# formate--tetrahydrofolate ligase (CELE_K07E3.4) in Caenorhabditis elegans [Q21284]

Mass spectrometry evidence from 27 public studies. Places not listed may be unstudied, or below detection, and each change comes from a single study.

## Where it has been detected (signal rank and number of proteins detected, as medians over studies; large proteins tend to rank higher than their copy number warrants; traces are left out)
dauer larva — rank 330 of 3100 (1 study)
whole animal — rank 520 of 4700 (4 studies, 170 to 730)
larva — rank 500 of 3300 (1 study)
whole body — rank 500 of 3300 (8 studies, middle half 290 to 590)
whole organism — rank 560 of 3800 (7 studies, 460 to 710)
intestine — rank 460 of 2100 (1 study)
young adult — rank 740 of 5200 (2 studies, 580 to 900)
L4 larva — rank 510 of 1700 (1 study)
whole worm — rank 500 of 1400 (1 study)
gonad — rank 1000 of 2500 (1 study)
adult worm — rank 1000 of 2100 (1 study)

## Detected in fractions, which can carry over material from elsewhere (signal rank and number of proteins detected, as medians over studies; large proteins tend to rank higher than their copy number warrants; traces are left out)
whole-animal lysate, insoluble fraction — rank 140 of 2700 (1 study)
whole-animal lysate, soluble fraction — rank 230 of 4000 (1 study)
whole animal, insoluble fraction — rank 460 of 3900 (1 study)
whole animal, polysomes — rank 740 of 2900 (1 study)

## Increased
adult day 5 vs adult day 1 [single whole adult Caenorhabditis elegans worms]: 2.2× (n=11)
daf-2(e1370) vs wild type, both at day 15 of adulthood [whole adult C. elegans worms]: 1.8× (n=4)

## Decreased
adult day 10 vs adult day 5 [single whole adult Caenorhabditis elegans worms]: 1.6× (n=10)
L3 larvae (exiting dauer) vs dauer larvae [whole daf-2(e1370) mutant Caenorhabditis elegans larvae]: 2× (n=3)
added Sip1 vs no added chaperone [soluble fraction of lysate from non-synchronized hsp-17 deletion Caenorhabditis elegans heated at 37 °C]: 1.7× (n=4)
day 5 vs day 1 of adulthood, wild type [whole adult C. elegans worms]: 1.5× (n=4)
day 15 vs day 1 of adulthood, wild type [whole adult C. elegans worms]: 2.3× (n=4)
200 µg/mL silica nanoparticles vs water mock control [whole 4-day-old adult Caenorhabditis elegans EG1285 unc-47p::GFP GABAergic reporter worms]: 2.1× (n=6)

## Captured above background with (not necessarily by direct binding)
anti-Lys48-linked polyubiquitin IP vs anti-FLAG control IP [immunoprecipitates from wild-type Caenorhabditis elegans at day 5 of adulthood]: 5.1× (n=3)

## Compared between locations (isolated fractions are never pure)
gonad vs intestine, single-worm tissue [Caenorhabditis elegans]: 5.3× lower (n=6)
gonad vs intestine, tissue pooled from five worms [Caenorhabditis elegans]: 6.1× lower (n=4)